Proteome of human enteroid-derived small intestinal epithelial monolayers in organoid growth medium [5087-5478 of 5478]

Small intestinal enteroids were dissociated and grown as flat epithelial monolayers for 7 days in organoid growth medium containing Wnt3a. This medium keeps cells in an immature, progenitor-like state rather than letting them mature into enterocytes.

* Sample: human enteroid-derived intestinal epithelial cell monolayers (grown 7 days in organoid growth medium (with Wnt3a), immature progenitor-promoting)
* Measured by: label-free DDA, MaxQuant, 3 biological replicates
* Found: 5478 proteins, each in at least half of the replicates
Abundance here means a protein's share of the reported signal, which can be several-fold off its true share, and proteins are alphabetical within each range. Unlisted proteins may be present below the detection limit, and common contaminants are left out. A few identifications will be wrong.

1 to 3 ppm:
{"gene": "ABHD4", "name": "(Lyso)-N-acylphosphatidylethanolamine lipase"}
{"gene": "ADSS1", "name": "Adenylosuccinate synthetase isozyme 1"}
{"gene": "AKR1D1", "name": "Aldo-keto reductase family 1 member D1"}
{"gene": "ALDH3B1", "name": "Aldehyde dehydrogenase family 3 member B1"}
{"gene": "ARB2A", "name": "Cotranscriptional regulator ARB2A"}
{"gene": "ARFRP1", "name": "ADP-ribosylation factor-related protein 1"}
{"gene": "ASCC1", "name": "Activating signal cointegrator 1 complex subunit 1"}
{"gene": "ATAT1", "name": "Alpha-tubulin N-acetyltransferase 1"}
{"gene": "ATG12", "name": "Ubiquitin-like protein ATG12"}
{"gene": "ATP7B", "name": "Copper-transporting ATPase 2"}
{"gene": "ATP8A1", "name": "Phospholipid-transporting ATPase IA"}
{"gene": "B3GALT6", "name": "Beta-1,3-galactosyltransferase 6"}
{"gene": "BCO1", "name": "Beta,beta-carotene 15,15'-dioxygenase"}
{"gene": "BLOC1S3", "name": "Biogenesis of lysosome-related organelles complex 1 subunit 3"}
{"gene": "BORCS7", "name": "BLOC-1-related complex subunit 7"}
{"gene": "BRD7", "name": "Bromodomain-containing protein 7"}
{"gene": "BRD8", "name": "Bromodomain-containing protein 8"}
{"gene": "CARNMT1", "name": "Carnosine N-methyltransferase"}
{"gene": "CASKIN2", "name": "Caskin-2"}
{"gene": "CASP1", "name": "Caspase-1"}
{"gene": "CBL", "name": "E3 ubiquitin-protein ligase CBL"}
{"gene": "CBX8", "name": "Chromobox protein homolog 8"}
{"gene": "CCDC32", "name": "Coiled-coil domain-containing protein 32"}
{"gene": "CD74", "name": "HLA class II histocompatibility antigen gamma chain"}
{"gene": "CDC27", "name": "Cell division cycle protein 27 homolog"}
{"gene": "CDC42EP2", "name": "Cdc42 effector protein 2"}
{"gene": "CHD1", "name": "Chromodomain-helicase-DNA-binding protein 1"}
{"gene": "CHD1L", "name": "Chromodomain-helicase-DNA-binding protein 1-like"}
{"gene": "CHMP6", "name": "Charged multivesicular body protein 6"}
{"gene": "CLDN2", "name": "Claudin-2"}
{"gene": "CLDND1", "name": "Claudin domain-containing protein 1"}
{"gene": "CLIC5", "name": "Chloride intracellular channel protein 5"}
{"gene": "CLTCL1", "name": "Clathrin heavy chain 2"}
{"gene": "CRACR2B", "name": "EF-hand calcium-binding domain-containing protein 4A"}
{"gene": "CRADD", "name": "Death domain-containing protein CRADD"}
{"gene": "CUTC", "name": "Copper homeostasis protein cutC homolog"}
{"gene": "DCUN1D3", "name": "DCN1-like protein 3"}
{"gene": "DDX49", "name": "Probable ATP-dependent RNA helicase DDX49"}
{"gene": "DNAAF10", "name": "Dynein axonemal assembly factor 10"}
{"gene": "DUS1L", "name": "tRNA-dihydrouridine(16/17) synthase [NAD(P)(+)]-like"}
{"gene": "DUS2", "name": "tRNA-dihydrouridine(20) synthase [NAD(P)+]-like"}
{"gene": "EP300", "name": "Histone acetyltransferase p300"}
{"gene": "ETV6", "name": "Transcription factor ETV6"}
{"gene": "FAM169A", "name": "Soluble lamin-associated protein of 75 kDa"}
{"gene": "FBXL20", "name": "F-box/LRR-repeat protein 20"}
{"gene": "FCGBP", "name": "IgGFc-binding protein"}
{"gene": "FGGY", "name": "FGGY carbohydrate kinase domain-containing protein"}
{"gene": "FLCN", "name": "Folliculin"}
{"gene": "FRG1", "name": "Protein FRG1"}
{"gene": "FRK", "name": "Tyrosine-protein kinase FRK"}
{"gene": "GAS6", "name": "Growth arrest-specific protein 6"}
{"gene": "GCNT1", "name": "Beta-1,3-galactosyl-O-glycosyl-glycoprotein beta-1,6-N-acetylglucosaminyltransferase"}
{"gene": "GLIPR2", "name": "Golgi-associated plant pathogenesis-related protein 1"}
{"gene": "GOLGA1", "name": "Golgin subfamily A member 1"}
{"gene": "GPX8", "name": "Probable glutathione peroxidase 8"}
{"gene": "GTF3C5", "name": "General transcription factor 3C polypeptide 5"}
{"gene": "HIF1AN", "name": "Hypoxia-inducible factor 1-alpha inhibitor"}
{"gene": "HMGCR", "name": "3-hydroxy-3-methylglutaryl-coenzyme A reductase"}
{"gene": "HMGN5", "name": "High mobility group nucleosome-binding domain-containing protein 5"}
{"gene": "IFI16", "name": "Gamma-interferon-inducible protein 16"}
{"gene": "IKBKB", "name": "Inhibitor of nuclear factor kappa-B kinase subunit beta"}
{"gene": "IMP4", "name": "U3 small nucleolar ribonucleoprotein protein IMP4"}
{"gene": "INTS11", "name": "Integrator complex subunit 11"}
{"gene": "INTS13", "name": "Integrator complex subunit 13"}
{"gene": "ISG20", "name": "Interferon-stimulated gene 20 kDa protein"}
{"gene": "KCTD18", "name": "BTB/POZ domain-containing protein KCTD18"}
{"gene": "KDM3A", "name": "Lysine-specific demethylase 3A"}
{"gene": "KHDRBS3", "name": "KH domain-containing, RNA-binding, signal transduction-associated protein 3"}
{"gene": "LANCL2", "name": "LanC-like protein 2"}
{"gene": "LDAF1", "name": "Lipid droplet assembly factor 1"}
{"gene": "LDLRAP1", "name": "Low density lipoprotein receptor adapter protein 1"}
{"gene": "LEO1", "name": "RNA polymerase-associated protein LEO1"}
{"gene": "LMBRD2", "name": "G-protein coupled receptor-associated protein LMBRD2"}
{"gene": "LSM14B", "name": "Protein LSM14 homolog B"}
{"gene": "MAP4K3", "name": "Mitogen-activated protein kinase kinase kinase kinase 3"}
{"gene": "MAST4", "name": "Microtubule-associated serine/threonine-protein kinase 4"}
{"gene": "MCRIP2", "name": "MAPK regulated corepressor interacting protein 2"}
{"gene": "MED16", "name": "Mediator of RNA polymerase II transcription subunit 16"}
{"gene": "MGAM", "name": "Maltase-glucoamylase"}
{"gene": "MGAT1", "name": "Alpha-1,3-mannosyl-glycoprotein 2-beta-N-acetylglucosaminyltransferase"}
{"gene": "MIEF1", "name": "Mitochondrial ribosome and complex I assembly factor AltMIEF1"}
{"gene": "MIEF2", "name": "Mitochondrial dynamics protein MID49"}
{"gene": "MKKS", "name": "Alternative protein MKKS"}
{"gene": "MOB2", "name": "MOB kinase activator 2"}
{"gene": "MOB3A", "name": "MOB kinase activator 3A"}
{"gene": "MRGBP", "name": "MRG/MORF4L-binding protein"}
{"gene": "MTA3", "name": "Metastasis-associated protein MTA3"}
{"gene": "NCOA5", "name": "Nuclear receptor coactivator 5"}
{"gene": "NDUFC1", "name": "NADH dehydrogenase [ubiquinone] 1 subunit C1, mitochondrial"}
{"gene": "NECTIN4", "name": "Nectin-4"}
{"gene": "NFKBIB", "name": "NF-kappa-B inhibitor beta"}
{"gene": "NOXO1", "name": "NADPH oxidase organizer 1"}
{"gene": "NSUN5", "name": "28S rRNA (cytosine-C(5))-methyltransferase"}
{"gene": "PHF14", "name": "PHD finger protein 14"}
{"gene": "PHF6", "name": "PHD finger protein 6"}
{"gene": "PLD2", "name": "Phospholipase D2"}
{"gene": "PLEKHA2", "name": "Pleckstrin homology domain-containing family A member 2"}
{"gene": "PLXNB1", "name": "Plexin-B1"}
{"gene": "POLB", "name": "DNA polymerase beta"}
{"gene": "POLR2L", "name": "DNA-directed RNA polymerases I, II, and III subunit RPABC5"}
{"gene": "POLR3B", "name": "DNA-directed RNA polymerase III subunit RPC2"}
{"gene": "POLR3C", "name": "DNA-directed RNA polymerase III subunit RPC3"}
{"gene": "PPAN", "name": "Suppressor of SWI4 1 homolog"}
{"gene": "PPIP5K2", "name": "Inositol hexakisphosphate and diphosphoinositol-pentakisphosphate kinase 2"}
{"gene": "PRKAG2", "name": "5'-AMP-activated protein kinase subunit gamma-2"}
{"gene": "PRSS2", "name": "Trypsin-2"}
{"gene": "RABEP2", "name": "Rab GTPase-binding effector protein 2"}
{"gene": "RAF1", "name": "RAF proto-oncogene serine/threonine-protein kinase"}
{"gene": "RAVER2", "name": "Ribonucleoprotein PTB-binding 2"}
{"gene": "RBMXL1", "name": "RNA binding motif protein, X-linked-like-1"}
{"gene": "RMND5A", "name": "E3 ubiquitin-protein transferase RMND5A"}
{"gene": "RPP25", "name": "Ribonuclease P protein subunit p25"}
{"gene": "RPUSD3", "name": "Mitochondrial mRNA pseudouridine synthase RPUSD3"}
{"gene": "SAMD4B", "name": "Protein Smaug homolog 2"}
{"gene": "SAP130", "name": "Histone deacetylase complex subunit SAP130"}
{"gene": "SAP30", "name": "Histone deacetylase complex subunit SAP30"}
{"gene": "SCIN", "name": "Scinderin"}
{"gene": "SELENOH", "name": "Selenoprotein H"}
{"gene": "SH3D21", "name": "SH3 domain-containing protein 21"}
{"gene": "SHB", "name": "SH2 domain-containing adapter protein B"}
{"gene": "SLC3A1", "name": "Amino acid transporter heavy chain SLC3A1"}
{"gene": "SLC5A1", "name": "Sodium/glucose cotransporter 1"}
{"gene": "SMG9", "name": "Nonsense-mediated mRNA decay factor SMG9"}
{"gene": "SNX13", "name": "Sorting nexin-13"}
{"gene": "SORBS2", "name": "Sorbin and SH3 domain-containing protein 2"}
{"gene": "SOWAHA", "name": "Ankyrin repeat domain-containing protein SOWAHA"}
{"gene": "SPC24", "name": "Kinetochore protein Spc24"}
{"gene": "STN1", "name": "CST complex subunit STN1"}
{"gene": "SUCO", "name": "SUN domain-containing ossification factor"}
{"gene": "SYNPO", "name": "Synaptopodin"}
{"gene": "TBC1D13", "name": "TBC1 domain family member 13"}
{"gene": "TBC1D8", "name": "TBC1 domain family member 8"}
{"gene": "TCF20", "name": "Transcription factor 20"}
{"gene": "TECPR1", "name": "Tectonin beta-propeller repeat-containing protein 1"}
{"gene": "TFF3", "name": "Trefoil factor 3"}
{"gene": "TIMM23/TIMM23B", "name": "Mitochondrial import inner membrane translocase subunit Tim23"}
{"gene": "TIMM8B", "name": "Mitochondrial import inner membrane translocase subunit Tim8 B"}
{"gene": "TJAP1", "name": "Tight junction-associated protein 1"}
{"gene": "TMEM45B", "name": "Transmembrane protein 45B"}
{"gene": "TNIP1", "name": "TNFAIP3-interacting protein 1"}
{"gene": "TRIM5", "name": "Tripartite motif-containing protein 5"}
{"gene": "TRMT6", "name": "tRNA (adenine(58)-N(1))-methyltransferase non-catalytic subunit TRM6"}
{"gene": "TUT1", "name": "Speckle targeted PIP5K1A-regulated poly(A) polymerase"}
{"gene": "UBE2B", "name": "Ubiquitin-conjugating enzyme E2 B"}
{"gene": "UNC13B", "name": "Protein unc-13 homolog B"}
{"gene": "UNK", "name": "RING finger protein unkempt homolog"}
{"gene": "WDR46", "name": "WD repeat-containing protein 46"}
{"gene": "WWTR1", "name": "WW domain-containing transcription regulator protein 1"}
{"gene": "XPO6", "name": "Exportin-6"}
{"gene": "XXYLT1", "name": "Xyloside xylosyltransferase 1"}
{"gene": "YY1", "name": "Transcriptional repressor protein YY1"}
{"gene": "ZGPAT", "name": "Zinc finger CCCH-type with G patch domain-containing protein"}

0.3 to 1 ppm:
{"gene": "ABCA7", "name": "Phospholipid-transporting ATPase ABCA7"}
{"gene": "ADAMTSL4", "name": "ADAMTS-like protein 4"}
{"gene": "AFAP1L2", "name": "Actin filament-associated protein 1-like 2"}
{"gene": "AFMID", "name": "Kynurenine formamidase"}
{"gene": "AK6", "name": "Adenylate kinase isoenzyme 6"}
{"gene": "AKAP17A", "name": "A-kinase anchor protein 17A"}
{"gene": "ALKBH7", "name": "Alpha-ketoglutarate-dependent dioxygenase alkB homolog 7, mitochondrial"}
{"gene": "ALPK1", "name": "Alpha-protein kinase 1"}
{"gene": "AMN", "name": "Protein amnionless"}
{"gene": "ANKRD16", "name": "Ankyrin repeat domain-containing protein 16"}
{"gene": "ANKRD54", "name": "Ankyrin repeat domain-containing protein 54"}
{"gene": "ANO9", "name": "Anoctamin-9"}
{"gene": "AP1AR", "name": "AP-1 complex-associated regulatory protein"}
{"gene": "APBB1IP", "name": "Amyloid beta A4 precursor protein-binding family B member 1-interacting protein"}
{"gene": "ARHGAP4", "name": "Rho GTPase-activating protein 4"}
{"gene": "ARHGEF28", "name": "Rho guanine nucleotide exchange factor 28"}
{"gene": "ARNT", "name": "Aryl hydrocarbon receptor nuclear translocator"}
{"gene": "ATF6B", "name": "Cyclic AMP-dependent transcription factor ATF-6 beta"}
{"gene": "ATL1", "name": "Atlastin-1"}
{"gene": "B3GAT3", "name": "Galactosylgalactosylxylosylprotein 3-beta-glucuronosyltransferase 3"}
{"gene": "BNIP3L", "name": "BCL2/adenovirus E1B 19 kDa protein-interacting protein 3-like"}
{"gene": "BRD2", "name": "Bromodomain-containing protein 2"}
{"gene": "C2orf49", "name": "Ashwin"}
{"gene": "C6orf89", "name": "Bombesin receptor-activated protein C6orf89"}
{"gene": "CAB39L", "name": "Calcium-binding protein 39-like"}
{"gene": "CARD10", "name": "Caspase recruitment domain-containing protein 10"}
{"gene": "CDK4", "name": "Cyclin-dependent kinase 4"}
{"gene": "CDK6", "name": "Cyclin-dependent kinase 6"}
{"gene": "CDKN2A/CDKN2B", "name": "Cyclin-dependent kinase inhibitor 2A"}
{"gene": "CEP170", "name": "Centrosomal protein of 170 kDa"}
{"gene": "CEP76", "name": "Centrosomal protein of 76 kDa"}
{"gene": "CFL2", "name": "Cofilin-2"}
{"gene": "CHLSN", "name": "Protein cholesin"}
{"gene": "CHST4", "name": "Carbohydrate sulfotransferase 4"}
{"gene": "CHTF18", "name": "Chromosome transmission fidelity protein 18 homolog"}
{"gene": "CLN3", "name": "Battenin"}
{"gene": "COL6A2", "name": "Collagen alpha-2(VI) chain"}
{"gene": "COMMD5", "name": "COMM domain-containing protein 5"}
{"gene": "CSTF2T", "name": "Cleavage stimulation factor subunit 2 tau variant"}
{"gene": "CTDNEP1", "name": "CTD nuclear envelope phosphatase 1"}
{"gene": "CYB561D2", "name": "Transmembrane reductase CYB561D2"}
{"gene": "CYBC1", "name": "Cytochrome b-245 chaperone 1"}
{"gene": "DCP1B", "name": "mRNA-decapping enzyme 1B"}
{"gene": "DEPDC7", "name": "DEP domain-containing protein 7"}
{"gene": "DHFR", "name": "Dihydrofolate reductase"}
{"gene": "DHRSX", "name": "Polyprenol dehydrogenase"}
{"gene": "DHX37", "name": "Probable ATP-dependent RNA helicase DHX37"}
{"gene": "DIP2A", "name": "Disco-interacting protein 2 homolog A"}
{"gene": "DNMT1", "name": "DNA (cytosine-5)-methyltransferase 1"}
{"gene": "DPYD", "name": "Dihydropyrimidine dehydrogenase [NADP(+)]"}
{"gene": "EED", "name": "Polycomb protein EED"}
{"gene": "EEF1AKMT2", "name": "EEF1A lysine methyltransferase 2"}
{"gene": "EIF2D", "name": "Eukaryotic translation initiation factor 2D"}
{"gene": "ENC1", "name": "Ectoderm-neural cortex protein 1"}
{"gene": "ENPEP", "name": "Glutamyl aminopeptidase"}
{"gene": "EPHB3", "name": "Ephrin type-B receptor 3"}
{"gene": "ERICH5", "name": "Glutamate-rich protein 5"}
{"gene": "EXT1/EXTL1", "name": "Exostosin-1"}
{"gene": "FABP2", "name": "Fatty acid-binding protein, intestinal"}
{"gene": "FAM210B", "name": "Protein FAM210B, mitochondrial"}
{"gene": "FAR2", "name": "Fatty acyl-CoA reductase 2"}
{"gene": "FBXL12", "name": "F-box/LRR-repeat protein 12"}
{"gene": "FBXO38", "name": "F-box only protein 38"}
{"gene": "FRY", "name": "Protein furry homolog"}
{"gene": "FUT4", "name": "Alpha-(1,3)-fucosyltransferase 4"}
{"gene": "GLT8D1", "name": "Glycosyltransferase 8 domain-containing protein 1"}
{"gene": "GMIP", "name": "GEM-interacting protein"}
{"gene": "GRAMD1B", "name": "Protein Aster-B"}
{"gene": "GTF3C3", "name": "General transcription factor 3C polypeptide 3"}
{"gene": "GTPBP10", "name": "GTP-binding protein 10"}
{"gene": "HAUS3", "name": "HAUS augmin-like complex subunit 3"}
{"gene": "HELZ", "name": "Probable helicase with zinc finger domain"}
{"gene": "HIP1", "name": "Huntingtin-interacting protein 1"}
{"gene": "HSPA1L", "name": "Heat shock 70 kDa protein 1-like"}
{"gene": "IGSF8", "name": "Immunoglobulin superfamily member 8"}
{"gene": "IL1RAP", "name": "Interleukin-1 receptor accessory protein"}
{"gene": "IMPDH1", "name": "Inosine-5'-monophosphate dehydrogenase 1"}
{"gene": "INPPL1", "name": "Phosphatidylinositol 3,4,5-trisphosphate 5-phosphatase 2"}
{"gene": "IRF2BPL", "name": "Probable E3 ubiquitin-protein ligase IRF2BPL"}
{"gene": "ITPKC", "name": "Inositol-trisphosphate 3-kinase C"}
{"gene": "KITLG", "name": "Kit ligand"}
{"gene": "LAGE3", "name": "EKC/KEOPS complex subunit LAGE3"}
{"gene": "LIAS", "name": "Lipoyl synthase, mitochondrial"}
{"gene": "LRRC8D", "name": "Volume-regulated anion channel subunit LRRC8D"}
{"gene": "LRRC8E", "name": "Volume-regulated anion channel subunit LRRC8E"}
{"gene": "LTV1", "name": "Protein LTV1 homolog"}
{"gene": "LZTR1", "name": "Leucine-zipper-like transcriptional regulator 1"}
{"gene": "MAGED1", "name": "Melanoma-associated antigen D1"}
{"gene": "MAN2A2", "name": "Alpha-mannosidase 2x"}
{"gene": "MAP3K7", "name": "Mitogen-activated protein kinase kinase kinase 7"}
{"gene": "MAP4K4", "name": "Mitogen-activated protein kinase kinase kinase kinase 4"}
{"gene": "MAPK6", "name": "Mitogen-activated protein kinase 6"}
{"gene": "MAST3", "name": "Microtubule-associated serine/threonine-protein kinase 3"}
{"gene": "MED25", "name": "Mediator of RNA polymerase II transcription subunit 25"}
{"gene": "MED27", "name": "Mediator of RNA polymerase II transcription subunit 27"}
{"gene": "MGAT5", "name": "Alpha-1,6-mannosylglycoprotein 6-beta-N-acetylglucosaminyltransferase A"}
{"gene": "MME", "name": "Neprilysin"}
{"gene": "MMP28", "name": "Matrix metalloproteinase-28"}
{"gene": "MOCS3", "name": "Adenylyltransferase and sulfurtransferase MOCS3"}
{"gene": "MSRB2", "name": "Methionine-R-sulfoxide reductase B2, mitochondrial"}
{"gene": "MTERF3", "name": "Transcription termination factor 3, mitochondrial"}
{"gene": "MTMR11", "name": "Myotubularin-related protein 11"}
{"gene": "MTMR12", "name": "Myotubularin-related protein 12"}
{"gene": "MTMR9", "name": "Myotubularin-related protein 9"}
{"gene": "NAF1", "name": "H/ACA ribonucleoprotein complex non-core subunit NAF1"}
{"gene": "NDE1", "name": "Nuclear distribution protein nudE homolog 1"}
{"gene": "NF2", "name": "Merlin"}
{"gene": "NFIA", "name": "Nuclear factor 1 A-type"}
{"gene": "NHERF2", "name": "Na(+)/H(+) exchange regulatory cofactor NHE-RF2"}
{"gene": "NHERF4", "name": "Na(+)/H(+) exchange regulatory cofactor NHE-RF4"}
{"gene": "ORC5", "name": "Origin recognition complex subunit 5"}
{"gene": "OXNAD1", "name": "Oxidoreductase NAD-binding domain-containing protein 1"}
{"gene": "P2RX4", "name": "P2X purinoceptor 4"}
{"gene": "PACSIN3", "name": "Protein kinase C and casein kinase substrate in neurons protein 3"}
{"gene": "PAXBP1", "name": "PAX3- and PAX7-binding protein 1"}
{"gene": "PCBD2", "name": "Pterin-4-alpha-carbinolamine dehydratase 2"}
{"gene": "PCSK5", "name": "Proprotein convertase subtilisin/kexin type 5"}
{"gene": "PDE4DIP", "name": "Myomegalin"}
{"gene": "PEX16", "name": "Peroxisomal membrane protein PEX16"}
{"gene": "PHYKPL", "name": "5-phosphohydroxy-L-lysine phospho-lyase"}
{"gene": "PIK3CA", "name": "Phosphatidylinositol 4,5-bisphosphate 3-kinase catalytic subunit alpha isoform"}
{"gene": "PIP5K1A", "name": "Phosphatidylinositol 4-phosphate 5-kinase type-1 alpha"}
{"gene": "PLBD1", "name": "Phospholipase B-like 1"}
{"gene": "PLCB4", "name": "1-phosphatidylinositol 4,5-bisphosphate phosphodiesterase beta-4"}
{"gene": "PLCE1", "name": "1-phosphatidylinositol 4,5-bisphosphate phosphodiesterase epsilon-1"}
{"gene": "PLD3", "name": "5'-3' exonuclease PLD3"}
{"gene": "PLEKHM2", "name": "Pleckstrin homology domain-containing family M member 2"}
{"gene": "PLXNA2", "name": "Plexin-A2"}
{"gene": "PNCK", "name": "Calcium/calmodulin-dependent protein kinase type 1B"}
{"gene": "POLR1A", "name": "DNA-directed RNA polymerase I subunit RPA1"}
{"gene": "PPP1R13B", "name": "Apoptosis-stimulating of p53 protein 1"}
{"gene": "PREPL", "name": "Prolyl endopeptidase-like"}
{"gene": "PTEN", "name": "Phosphatidylinositol 3,4,5-trisphosphate 3-phosphatase and dual-specificity protein phosphatase PTEN"}
{"gene": "PTPN18", "name": "Tyrosine-protein phosphatase non-receptor type 18"}
{"gene": "PTPRC", "name": "Receptor-type tyrosine-protein phosphatase C"}
{"gene": "PXDC1", "name": "PX domain-containing protein 1"}
{"gene": "PXMP2", "name": "Peroxisomal membrane protein 2"}
{"gene": "QRSL1", "name": "Glutamyl-tRNA(Gln) amidotransferase subunit A, mitochondrial"}
{"gene": "RALGAPA1", "name": "Ral GTPase-activating protein subunit alpha-1"}
{"gene": "RAP1GAP", "name": "Rap1 GTPase-activating protein 1"}
{"gene": "RBM19", "name": "Probable RNA-binding protein 19"}
{"gene": "RBM34", "name": "RNA-binding protein 34"}
{"gene": "RBM45", "name": "RNA-binding protein 45"}
{"gene": "RFX1", "name": "MHC class II regulatory factor RFX1"}
{"gene": "RGL2", "name": "Ral guanine nucleotide dissociation stimulator-like 2"}
{"gene": "RING1", "name": "E3 ubiquitin-protein ligase RING1"}
{"gene": "RNF14", "name": "E3 ubiquitin-protein ligase RNF14"}
{"gene": "RNF170", "name": "E3 ubiquitin-protein ligase RNF170"}
{"gene": "RUFY3", "name": "Protein RUFY3"}
{"gene": "SDAD1", "name": "Protein SDA1 homolog"}
{"gene": "SDE2", "name": "Splicing regulator SDE2"}
{"gene": "SDR16C5", "name": "Epidermal retinol dehydrogenase 2"}
{"gene": "SGK3", "name": "Serine/threonine-protein kinase Sgk3"}
{"gene": "SH3TC1", "name": "SH3 domain and tetratricopeptide repeat-containing protein 1"}
{"gene": "SIRT6", "name": "NAD-dependent protein deacylase sirtuin-6"}
{"gene": "SLC16A4", "name": "Monocarboxylate transporter 5"}
{"gene": "SLC19A3", "name": "Thiamine transporter 2"}
{"gene": "SLC25A19", "name": "Mitochondrial thiamine pyrophosphate carrier"}
{"gene": "SLC25A51/SLC25A52", "name": "Mitochondrial nicotinamide adenine dinucleotide transporter SLC25A51"}
{"gene": "SLC29A1", "name": "Equilibrative nucleoside transporter 1"}
{"gene": "SLC30A5", "name": "Proton-coupled zinc antiporter SLC30A5"}
{"gene": "SLC30A9", "name": "Proton-coupled zinc antiporter SLC30A9, mitochondrial"}
{"gene": "SLC36A1", "name": "Proton-coupled amino acid transporter 1"}
{"gene": "SLC6A6", "name": "Sodium- and chloride-dependent taurine transporter"}
{"gene": "SNX15", "name": "Sorting nexin-15"}
{"gene": "SP3", "name": "Transcription factor Sp3"}
{"gene": "SPATS2", "name": "Spermatogenesis-associated serine-rich protein 2"}
{"gene": "SPECC1L", "name": "Cytospin-A"}
{"gene": "SPIN1/SPIN2B/SPIN2A/…", "name": "Spindlin-1"}
{"gene": "SPRY2", "name": "Protein sprouty homolog 2"}
{"gene": "SPTA1", "name": "Spectrin alpha chain, erythrocytic 1"}
{"gene": "STK17B", "name": "Serine/threonine-protein kinase 17B"}
{"gene": "SUMF1", "name": "Formylglycine-generating enzyme"}
{"gene": "SURF6", "name": "Surfeit locus protein 6"}
{"gene": "TADA3", "name": "Transcriptional adapter 3"}
{"gene": "TAF10", "name": "Transcription initiation factor TFIID subunit 10"}
{"gene": "TAF4", "name": "Transcription initiation factor TFIID subunit 4"}
{"gene": "TAF8", "name": "Transcription initiation factor TFIID subunit 8"}
{"gene": "TAOK2", "name": "Serine/threonine-protein kinase TAO2"}
{"gene": "TERF2IP", "name": "Telomeric repeat-binding factor 2-interacting protein 1"}
{"gene": "TEX2", "name": "Testis-expressed protein 2"}
{"gene": "TLE1/TLE4/TLE2", "name": "Transducin-like enhancer protein 1"}
{"gene": "TMCC3", "name": "Transmembrane and coiled-coil domain protein 3"}
{"gene": "TMED8", "name": "Protein TMED8"}
{"gene": "TMEM143", "name": "Transmembrane protein 143"}
{"gene": "TMEM186", "name": "Transmembrane protein 186"}
{"gene": "TMEM53", "name": "Transmembrane protein 53"}
{"gene": "TMEM65", "name": "Transmembrane protein 65"}
{"gene": "TPM2", "name": "Tropomyosin beta chain"}
{"gene": "TPST2", "name": "Protein-tyrosine sulfotransferase 2"}
{"gene": "TRAF4", "name": "TNF receptor-associated factor 4"}
{"gene": "TRIM11", "name": "E3 ubiquitin-protein ligase TRIM11"}
{"gene": "TRIT1", "name": "tRNA dimethylallyltransferase"}
{"gene": "TTC9", "name": "Tetratricopeptide repeat protein 9A"}
{"gene": "TTF2", "name": "Transcription termination factor 2"}
{"gene": "TTPAL", "name": "Alpha-tocopherol transfer protein-like"}
{"gene": "TUBGCP4", "name": "Gamma-tubulin complex component 4"}
{"gene": "TUFT1", "name": "Tuftelin"}
{"gene": "TYSND1", "name": "Peroxisomal leader peptide-processing protease"}
{"gene": "UBXN2B", "name": "UBX domain-containing protein 2B"}
{"gene": "USP11", "name": "Ubiquitin carboxyl-terminal hydrolase 11"}
{"gene": "USP12/USP46", "name": "Ubiquitin carboxyl-terminal hydrolase 12"}
{"gene": "USP22", "name": "Ubiquitin carboxyl-terminal hydrolase 22"}
{"gene": "UVRAG", "name": "UV radiation resistance-associated gene protein"}
{"gene": "VDR", "name": "Vitamin D3 receptor"}
{"gene": "VEZF1", "name": "Vascular endothelial zinc finger 1"}
{"gene": "VNN1", "name": "Pantetheinase"}
{"gene": "VPS41", "name": "Vacuolar protein sorting-associated protein 41 homolog"}
{"gene": "WDFY3", "name": "WD repeat and FYVE domain-containing protein 3"}
{"gene": "WDR89", "name": "WD repeat-containing protein 89"}
{"gene": "WIZ", "name": "Protein Wiz"}
{"gene": "WRAP53", "name": "Telomerase Cajal body protein 1"}
{"gene": "XIAP", "name": "E3 ubiquitin-protein ligase XIAP"}
{"gene": "XYLB", "name": "Xylulose kinase"}
{"gene": "ZFYVE21", "name": "Zinc finger FYVE domain-containing protein 21"}
{"gene": "ZNF24", "name": "Zinc finger protein 24"}
{"gene": "ZNF800", "name": "Zinc finger protein 800"}
{"gene": "ZNRD2", "name": "Protein ZNRD2"}

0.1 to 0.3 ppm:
{"symbol": "ALKBH3", "name": "Alpha-ketoglutarate-dependent dioxygenase alkB homolog 3"}
{"symbol": "CDAN1", "name": "Codanin-1"}
{"symbol": "CKMT2", "name": "Creatine kinase S-type, mitochondrial"}
{"symbol": "FZD7", "name": "Frizzled-7"}
{"symbol": "HIRIP3", "name": "HIRA-interacting protein 3"}
{"symbol": "KLF16", "name": "Krueppel-like factor 16"}
{"symbol": "MAP2K7", "name": "Dual specificity mitogen-activated protein kinase kinase 7"}
{"symbol": "NSMCE4A", "name": "Non-structural maintenance of chromosomes element 4 homolog A"}
{"symbol": "PGLYRP2", "name": "N-acetylmuramoyl-L-alanine amidase"}
{"symbol": "PKMYT1", "name": "Membrane-associated tyrosine- and threonine-specific cdc2-inhibitory kinase"}
{"symbol": "PLA2G12B", "name": "Group XIIB secretory phospholipase A2-like protein"}
{"symbol": "PLEKHG1", "name": "Pleckstrin homology domain-containing family G member 1"}
{"symbol": "PRIM2", "name": "DNA primase large subunit"}
{"symbol": "RIPOR1", "name": "Rho family-interacting cell polarization regulator 1"}
{"symbol": "ROR1", "name": "Inactive tyrosine-protein kinase transmembrane receptor ROR1"}
{"symbol": "SLC25A35", "name": "Solute carrier family 25 member 35"}
{"symbol": "TLK1", "name": "Serine/threonine-protein kinase tousled-like 1"}
{"symbol": "ZNF384", "name": "Zinc finger protein 384"}

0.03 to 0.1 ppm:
{"gene": "DOCK2", "name": "Dedicator of cytokinesis protein 2"}
{"gene": "FSD1L", "name": "FSD1-like protein"}
{"gene": "MELK", "name": "Maternal embryonic leucine zipper kinase"}

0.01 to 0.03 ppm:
{"gene": "WDR81", "protein": "WD repeat-containing protein 81"}